PBANKA_1107600 6-cysteine protein in Plasmodium berghei

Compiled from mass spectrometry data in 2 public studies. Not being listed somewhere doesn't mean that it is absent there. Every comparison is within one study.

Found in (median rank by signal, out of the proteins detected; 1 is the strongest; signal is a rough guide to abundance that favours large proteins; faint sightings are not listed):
schizonts | #99 of 1800 (1 study)
salivary gland (Anopheles gambiae with Plasmodium berghei) | #820 of 3000 (1 study)

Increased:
salivary glands of adult female Anopheles gambiae mosquitoes; Plasmodium berghei infection vs uninfected: quantified only in P. berghei infected (n=3)